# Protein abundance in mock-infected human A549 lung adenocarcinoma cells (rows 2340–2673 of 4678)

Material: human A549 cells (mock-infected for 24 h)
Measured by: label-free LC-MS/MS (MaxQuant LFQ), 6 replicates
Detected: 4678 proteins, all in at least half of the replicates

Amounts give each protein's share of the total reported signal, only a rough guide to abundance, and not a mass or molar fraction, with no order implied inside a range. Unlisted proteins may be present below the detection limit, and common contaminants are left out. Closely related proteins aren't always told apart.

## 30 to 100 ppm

| gene | protein |
| --- | --- |
| AAAS | Aladin |
| ABCB7 | Iron-sulfur clusters transporter ABCB7, mitochondrial |
| ABCC3 | ATP-binding cassette sub-family C member 3 |
| ABHD11 | sn-1-specific diacylglycerol lipase ABHD11 |
| ACAA1 | 3-ketoacyl-CoA thiolase, peroxisomal |
| ACSF3 | Malonate--CoA ligase ACSF3, mitochondrial |
| ACSL4 | Long-chain-fatty-acid--CoA ligase 4 |
| ACTBL2 | Beta-actin-like protein 2 |
| ACY1 | Aminoacylase-1 |
| AFG2A | ATPase family gene 2 protein homolog A |
| AGO2 | Protein argonaute-2 |
| AGPAT5 | 1-acyl-sn-glycerol-3-phosphate acyltransferase epsilon |
| AKAP8 | A-kinase anchor protein 8 |
| ALG2 | Alpha-1,3/1,6-mannosyltransferase ALG2 |
| ALKBH5 | RNA demethylase ALKBH5 |
| ANTXR1 | Anthrax toxin receptor 1 |
| AP2S1 | AP-2 complex subunit sigma |
| APPL1 | DCC-interacting protein 13-alpha |
| ARF6 | ADP-ribosylation factor 6 |
| ARFGEF2 | Brefeldin A-inhibited guanine nucleotide-exchange protein 2 |
| ARHGAP12 | Rho GTPase-activating protein 12 |
| ARHGEF7 | Rho guanine nucleotide exchange factor 7 |
| ARID1A | AT-rich interactive domain-containing protein 1A |
| ARIH1 | E3 ubiquitin-protein ligase ARIH1 |
| ARRB2 | Beta-arrestin-2 |
| ASAH1 | Acid ceramidase |
| ASCC1 | Activating signal cointegrator 1 complex subunit 1 |
| ASH2L | Set1/Ash2 histone methyltransferase complex subunit ASH2 |
| ATG3 | Ubiquitin-like-conjugating enzyme ATG3 |
| ATG4B | Cysteine protease ATG4B |
| ATP5MJ | ATP synthase F(0) complex subunit j, mitochondrial |
| ATP6AP1 | V-type proton ATPase subunit S1 |
| ATP6V0D1 | V-type proton ATPase subunit d 1 |
| ATP6V1G1 | V-type proton ATPase subunit G 1 |
| ATP6V1H | V-type proton ATPase subunit H |
| ATRX | Transcriptional regulator ATRX |
| BCAT2 | Branched-chain-amino-acid aminotransferase, mitochondrial |
| BOD1L1 | Biorientation of chromosomes in cell division protein 1-like 1 |
| BPNT2 | Golgi-resident adenosine 3',5'-bisphosphate 3'-phosphatase |
| BRCC3 | Lys-63-specific deubiquitinase BRCC36 |
| C19orf53 | Leydig cell tumor 10 kDa protein homolog |
| CASK | Peripheral plasma membrane protein CASK |
| CASP8 | Caspase-8 |
| CAVIN2 | Caveolae-associated protein 2 |
| CCDC93 | Coiled-coil domain-containing protein 93 |
| CDC23 | Cell division cycle protein 23 homolog |
| CDK5RAP3 | CDK5 regulatory subunit-associated protein 3 |
| CDKN2AIPNL | CDKN2AIP N-terminal-like protein |
| CENPV | Centromere protein V |
| CHD1L | Chromodomain-helicase-DNA-binding protein 1-like |
| CHLSN | Protein cholesin |
| CHMP2B | Charged multivesicular body protein 2b |
| CLIP2 | CAP-Gly domain-containing linker protein 2 |
| CLU | Clusterin |
| CMAS | N-acylneuraminate cytidylyltransferase |
| CMBL | Carboxymethylenebutenolidase homolog |
| CORO7 | Coronin-7 |
| CTPS2 | CTP synthase 2 |
| CTSZ | Cathepsin Z |
| CUL5 | Cullin-5 |
| CUX1 | Homeobox protein cut-like 1 |
| CWF19L1 | CWF19-like protein 1 |
| CYB5R1 | NADH-cytochrome b5 reductase 1 |
| CYP51A1 | Lanosterol 14-alpha demethylase |
| DCBLD2 | Discoidin, CUB and LCCL domain-containing protein 2 |
| DCTD | Deoxycytidylate deaminase |
| DDRGK1 | DDRGK domain-containing protein 1 |
| DDX31 | ATP-dependent DNA helicase DDX31 |
| DDX55 | ATP-dependent RNA helicase DDX55 |
| DECR2 | Peroxisomal 2,4-dienoyl-CoA reductase [(3E)-enoyl-CoA-producing] |
| DENR | Density-regulated protein |
| DESI1 | Desumoylating isopeptidase 1 |
| DHX16 | Pre-mRNA-splicing factor ATP-dependent RNA helicase DHX16 |
| DIS3L2 | DIS3-like exonuclease 2 |
| DNAJB12 | DnaJ homolog subfamily B member 12 |
| DNPEP | Aspartyl aminopeptidase |
| DOCK10 | Dedicator of cytokinesis protein 10 |
| DOCK7 | Dedicator of cytokinesis protein 7 |
| DUSP23 | Dual specificity protein phosphatase 23 |
| EARS2 | Nondiscriminating glutamyl-tRNA synthetase EARS2, mitochondrial |
| ECHDC1 | Ethylmalonyl-CoA decarboxylase |
| EED | Polycomb protein EED |
| EIF4A2 | Eukaryotic initiation factor 4A-II |
| EPN1 | Epsin-1 |
| ERAP1 | Endoplasmic reticulum aminopeptidase 1 |
| ERGIC3 | Endoplasmic reticulum-Golgi intermediate compartment protein 3 |
| EXOSC5 | Exosome complex component RRP46 |
| EXOSC6 | Exosome complex component MTR3 |
| EXOSC7 | Exosome complex component RRP42 |
| EXOSC9 | Exosome complex component RRP45 |
| FAHD2A/FAHD2B | Oxaloacetate tautomerase FAHD2A, mitochondrial |
| FAM91A1 | Protein FAM91A1 |
| FASTKD5 | FAST kinase domain-containing protein 5, mitochondrial |
| FKBP11 | Peptidyl-prolyl cis-trans isomerase FKBP11 |
| FKBP8 | Peptidyl-prolyl cis-trans isomerase FKBP8 |
| FNTA | Protein farnesyltransferase/geranylgeranyltransferase type-1 subunit alpha |
| FUNDC2 | FUN14 domain-containing protein 2 |
| FXR2 | RNA-binding protein FXR2 |
| GABARAP | Gamma-aminobutyric acid receptor-associated protein |
| GALM | Galactose mutarotase |
| GALNT1 | Polypeptide N-acetylgalactosaminyltransferase 1 |
| GAR1 | H/ACA ribonucleoprotein complex subunit 1 |
| GBA1 | Lysosomal acid glucosylceramidase |
| GEMIN4 | Gem-associated protein 4 |
| GLA | Alpha-galactosidase A |
| GLB1 | Beta-galactosidase |
| GLRX5 | Glutaredoxin-related protein 5, mitochondrial |
| GMPPB | Mannose-1-phosphate guanylyltransferase catalytic subunit beta |
| GOLGA5 | Golgin subfamily A member 5 |
| GOLPH3 | Golgi phosphoprotein 3 |
| GPD1L | Glycerol-3-phosphate dehydrogenase 1-like protein |
| GPX1 | Glutathione peroxidase 1 |
| GPX2 | Glutathione peroxidase 2 |
| GPX8 | Probable glutathione peroxidase 8 |
| GRAMD1A | Protein Aster-A |
| GRIPAP1 | GRIP1-associated protein 1 |
| GTF3C3 | General transcription factor 3C polypeptide 3 |
| GTPBP10 | GTP-binding protein 10 |
| HAUS6 | HAUS augmin-like complex subunit 6 |
| HDHD5 | Haloacid dehalogenase-like hydrolase domain-containing 5 |
| HEBP1 | Heme-binding protein 1 |
| HIGD1A | HIG1 domain family member 1A, mitochondrial |
| HMGN2 | Non-histone chromosomal protein HMG-17 |
| HS1BP3 | HCLS1-binding protein 3 |
| HSBP1 | Heat shock factor-binding protein 1 |
| HTRA1 | Serine protease HTRA1 |
| HYPK | Huntingtin-interacting protein K |
| IAH1 | Isoamyl acetate-hydrolyzing esterase 1 homolog |
| IDH3G | Isocitrate dehydrogenase [NAD] subunit gamma, mitochondrial |
| IFIT5 | Interferon-induced protein with tetratricopeptide repeats 5 |
| IFT25 | Intraflagellar transport protein 25 homolog |
| IFT81 | Intraflagellar transport protein 81 homolog |
| IGF2BP2 | Insulin-like growth factor 2 mRNA-binding protein 2 |
| IMUP | Immortalization up-regulated protein |
| INTS7 | Integrator complex subunit 7 |
| ISOC1 | Isochorismatase domain-containing protein 1 |
| KDM2A | Lysine-specific demethylase 2A |
| KIF20A | Kinesin-like protein KIF20A |
| KNOP1 | Lysine-rich nucleolar protein 1 |
| KPNA6 | Importin subunit alpha-7 |
| KSR1 | Kinase suppressor of Ras 1 |
| L2HGDH | L-2-hydroxyglutarate dehydrogenase, mitochondrial |
| LAMTOR1 | Ragulator complex protein LAMTOR1 |
| LAMTOR3 | Ragulator complex protein LAMTOR3 |
| LARP4B | La-related protein 4B |
| LCLAT1 | Lysocardiolipin acyltransferase 1 |
| LEO1 | RNA polymerase-associated protein LEO1 |
| LIMCH1 | LIM and calponin homology domains-containing protein 1 |
| LSG1 | Large subunit GTPase 1 homolog |
| LSM4 | U6 snRNA-associated Sm-like protein LSm4 |
| LXN | Latexin |
| LYAR | Cell growth-regulating nucleolar protein |
| LYPLAL1 | Lysophospholipase-like protein 1 |
| MAGT1 | Dolichyl-diphosphooligosaccharide--protein glycosyltransferase subunit MAGT1 |
| MAN2C1 | Alpha-mannosidase 2C1 |
| MAP1LC3B2/MAP1LC3B | Microtubule-associated protein 1 light chain 3 beta 2 |
| MAP1S | Microtubule-associated protein 1S |
| MARK2 | Serine/threonine-protein kinase MARK2 |
| MCU | Calcium uniporter protein, mitochondrial |
| MEPCE | 7SK snRNA methylphosphate capping enzyme |
| MET | Hepatocyte growth factor receptor |
| METTL3 | N(6)-adenosine-methyltransferase catalytic subunit METTL3 |
| MFF | Mitochondrial fission factor |
| MIA2 | Melanoma inhibitory activity protein 2 |
| MIX23 | Protein MIX23 |
| MLKL | Mixed lineage kinase domain-like protein |
| MPDU1 | Mannose-P-dolichol utilization defect 1 protein |
| MPZL1 | Myelin protein zero-like protein 1 |
| MRPL10 | Large ribosomal subunit protein uL10m |
| MRPL2 | Large ribosomal subunit protein uL2m |
| MRPL20 | Large ribosomal subunit protein bL20m |
| MRPL22 | Large ribosomal subunit protein uL22m |
| MRPL27 | Large ribosomal subunit protein bL27m |
| MRPL38 | Large ribosomal subunit protein mL38 |
| MRPL40 | Large ribosomal subunit protein mL40 |
| MRPL43 | Large ribosomal subunit protein mL43 |
| MRPL48 | Large ribosomal subunit protein mL48 |
| MRPL49 | Large ribosomal subunit protein mL49 |
| MRPL53 | Large ribosomal subunit protein mL53 |
| MRPL58 | Large ribosomal subunit protein mL62 |
| MRPL9 | Large ribosomal subunit protein bL9m |
| MRPS10 | Small ribosomal subunit protein uS10m |
| MRPS11 | Small ribosomal subunit protein uS11m |
| MRPS31 | Small ribosomal subunit protein mS31 |
| MRTFB | Myocardin-related transcription factor B |
| MTCL1 | Microtubule cross-linking factor 1 |
| MYO5A | Unconventional myosin-Va |
| NAA35 | N-alpha-acetyltransferase 35, NatC auxiliary subunit |
| NBAS | NBAS subunit of NRZ tethering complex |
| NBN | Nibrin |
| NCBP3 | Nuclear cap-binding protein subunit 3 |
| NDUFB1 | NADH dehydrogenase [ubiquinone] 1 beta subcomplex subunit 1 |
| NDUFC2 | NADH dehydrogenase [ubiquinone] 1 subunit C2 |
| NDUFV3 | NADH dehydrogenase [ubiquinone] flavoprotein 3, mitochondrial |
| NF2 | Merlin |
| NFS1 | Cysteine desulfurase |
| NFU1 | NFU1 iron-sulfur cluster scaffold homolog, mitochondrial |
| NIPSNAP3A | Protein NipSnap homolog 3A |
| NMI | N-myc-interactor |
| NNT | NAD(P) transhydrogenase, mitochondrial |
| NOL9 | Polynucleotide 5'-hydroxyl-kinase NOL9 |
| NOP10 | H/ACA ribonucleoprotein complex subunit 3 |
| NOP9 | Nucleolar protein 9 |
| NQO2 | Ribosyldihydronicotinamide dehydrogenase [quinone] |
| NSUN5 | 28S rRNA (cytosine-C(5))-methyltransferase |
| NT5C | 5'(3')-deoxyribonucleotidase, cytosolic type |
| NT5DC3 | 5'-nucleotidase domain-containing protein 3 |
| NT5E | 5'-nucleotidase |
| NUDT9 | ADP-ribose pyrophosphatase, mitochondrial |
| OCRL | Inositol polyphosphate 5-phosphatase OCRL |
| OSTF1 | Osteoclast-stimulating factor 1 |
| OVCA2 | Esterase OVCA2 |
| P3H1 | Prolyl 3-hydroxylase 1 |
| P4HA2 | Prolyl 4-hydroxylase subunit alpha-2 |
| PAAF1 | Proteasomal ATPase-associated factor 1 |
| PAK1IP1 | p21-activated protein kinase-interacting protein 1 |
| PDCL3 | Phosducin-like protein 3 |
| PDE4D | 3',5'-cyclic-AMP phosphodiesterase 4D |
| PECR | Peroxisomal trans-2-enoyl-CoA reductase |
| PHAX | Phosphorylated adapter RNA export protein |
| PHF6 | PHD finger protein 6 |
| PIGT | GPI-anchor transamidase component PIGT |
| PIH1D1 | PIH1 domain-containing protein 1 |
| PIK3C2A | Phosphatidylinositol 4-phosphate 3-kinase C2 domain-containing subunit alpha |
| PKN2 | Serine/threonine-protein kinase N2 |
| PLK1 | Serine/threonine-protein kinase PLK1 |
| PLOD1 | Procollagen-lysine,2-oxoglutarate 5-dioxygenase 1 |
| PLXNB2 | Plexin-B2 |
| PM20D2 | Xaa-Arg dipeptidase |
| POLD3 | DNA polymerase delta subunit 3 |
| POLR1B | DNA-directed RNA polymerase I subunit RPA2 |
| PPCS | Phosphopantothenate--cysteine ligase |
| PPIE | Peptidyl-prolyl cis-trans isomerase E |
| PPIH | Peptidyl-prolyl cis-trans isomerase H |
| PPIL3 | Peptidyl-prolyl cis-trans isomerase-like 3 |
| PPP1CC | Serine/threonine-protein phosphatase PP1-gamma catalytic subunit |
| PPP1R10 | Serine/threonine-protein phosphatase 1 regulatory subunit 10 |
| PPP2R5E | Serine/threonine-protein phosphatase 2A 56 kDa regulatory subunit epsilon isoform |
| PPP4C | Serine/threonine-protein phosphatase 4 catalytic subunit |
| PPWD1 | Peptidylprolyl isomerase domain and WD repeat-containing protein 1 |
| PREB | Guanine nucleotide-exchange factor SEC12 |
| PRKRA | Interferon-inducible double-stranded RNA-dependent protein kinase activator A |
| PRORP | Mitochondrial ribonuclease P catalytic subunit |
| PRPF38A | Pre-mRNA-splicing factor 38A |
| PSMG1 | Proteasome assembly chaperone 1 |
| PSMG2 | Proteasome assembly chaperone 2 |
| PTPN23 | Tyrosine-protein phosphatase non-receptor type 23 |
| PTPRJ | Receptor-type tyrosine-protein phosphatase eta |
| PUDP | Pseudouridine-5'-phosphatase |
| PURA | Transcriptional activator protein Pur-alpha |
| RAB32 | Ras-related protein Rab-32 |
| RBM12B | RNA-binding protein 12B |
| RBM26 | RNA-binding protein 26 |
| RCOR1 | REST corepressor 1 |
| RGS10 | Regulator of G-protein signaling 10 |
| RHOT2 | Mitochondrial Rho GTPase 2 |
| RIOX2 | Ribosomal oxygenase 2 |
| RNASEH2A | Ribonuclease H2 subunit A |
| RPP30 | Ribonuclease P protein subunit p30 |
| RRP7A | Ribosomal RNA-processing protein 7 homolog A |
| RRP9 | U3 small nucleolar RNA-interacting protein 2 |
| RSL24D1 | Probable ribosome biogenesis protein RLP24 |
| RTF1 | RNA polymerase-associated protein RTF1 homolog |
| RUFY1 | RUN and FYVE domain-containing protein 1 |
| SCYL2 | SCY1-like protein 2 |
| SEC13 | Protein SEC13 homolog |
| SEL1L | Protein sel-1 homolog 1 |
| SH3GLB2 | Endophilin-B2 |
| SLC25A12 | Electrogenic aspartate/glutamate antiporter SLC25A12, mitochondrial |
| SLC30A1 | Proton-coupled zinc antiporter SLC30A1 |
| SMARCA2 | SWI/SNF-related matrix-associated actin-dependent regulator of chromatin subfamily A member 2 |
| SMC5 | Structural maintenance of chromosomes protein 5 |
| SMNDC1 | Survival of motor neuron-related-splicing factor 30 |
| SNAP29 | Synaptosomal-associated protein 29 |
| SPAG5 | Sperm-associated antigen 5 |
| SPAG7 | Sperm-associated antigen 7 |
| SPDL1 | Protein Spindly |
| SPRYD4 | SPRY domain-containing protein 4 |
| SRSF4 | Serine/arginine-rich splicing factor 4 |
| STAM | Signal transducing adapter molecule 1 |
| STAT6 | Signal transducer and activator of transcription 6 |
| STAU2 | Double-stranded RNA-binding protein Staufen homolog 2 |
| STK4 | Serine/threonine-protein kinase 4 |
| STXBP2 | Syntaxin-binding protein 2 |
| STXBP3 | Syntaxin-binding protein 3 |
| SUPT4H1 | Transcription elongation factor SPT4 |
| SURF4 | Surfeit locus protein 4 |
| SURF6 | Surfeit locus protein 6 |
| SYNGR2 | Synaptogyrin-2 |
| SYNM | Synemin |
| TAOK1 | Serine/threonine-protein kinase TAO1 |
| TATDN1 | Deoxyribonuclease TATDN1 |
| THUMPD3 | tRNA (guanine(6)-N(2))-methyltransferase THUMP3 |
| TM9SF4 | Transmembrane 9 superfamily member 4 |
| TMA7 | Translation machinery-associated protein 7 |
| TMED4 | Transmembrane emp24 domain-containing protein 4 |
| TMEM109 | Voltage-gated monoatomic cation channel TMEM109 |
| TMEM256 | Transmembrane protein 256 |
| TMEM41B | Transmembrane protein 41B |
| TMT1B | Thiol S-methyltransferase TMT1B |
| TOMM7 | Mitochondrial import receptor subunit TOM7 homolog |
| TP53BP1 | TP53-binding protein 1 |
| TPD52 | Tumor protein D52 |
| TPD52L1 | Tumor protein D53 |
| TRIR | Telomerase RNA component interacting RNase |
| TRMT1L | tRNA (guanine(27)-N(2))-dimethyltransferase |
| TRRAP | Transformation/transcription domain-associated protein |
| TSG101 | Tumor susceptibility gene 101 protein |
| TTC27 | Tetratricopeptide repeat protein 27 |
| TTI1 | TELO2-interacting protein 1 homolog |
| TUBB4A | Tubulin beta-4A chain |
| UBA5 | Ubiquitin-like modifier-activating enzyme 5 |
| UBE2G1 | Ubiquitin-conjugating enzyme E2 G1 |
| UBE2H | Ubiquitin-conjugating enzyme E2 H |
| UBE3A | Ubiquitin-protein ligase E3A |
| UBE3C | Ubiquitin-protein ligase E3C |
| UBQLN4 | Ubiquilin-4 |
| UNC13D | Protein unc-13 homolog D |
| UTP11 | Probable U3 small nucleolar RNA-associated protein 11 |
| VIL1 | Villin-1 |
| VPS25 | Vacuolar protein-sorting-associated protein 25 |
| VPS28 | Vacuolar protein sorting-associated protein 28 homolog |
| VPS33B | Vacuolar protein sorting-associated protein 33B |
| VPS45 | Vacuolar protein sorting-associated protein 45 |
| VPS53 | Vacuolar protein sorting-associated protein 53 homolog |
| WASHC2A | WASH complex subunit 2A |
| WDR11 | WD repeat-containing protein 11 |
| WDR44 | WD repeat-containing protein 44 |
| WIPF2 | WAS/WASL-interacting protein family member 2 |
| YTHDF1 | YTH domain-containing family protein 1 |
| YY1 | Transcriptional repressor protein YY1 |
| ZC3H18 | Zinc finger CCCH domain-containing protein 18 |
| ZCCHC8 | Zinc finger CCHC domain-containing protein 8 |
| ZNF622 | Cytoplasmic 60S subunit biogenesis factor ZNF622 |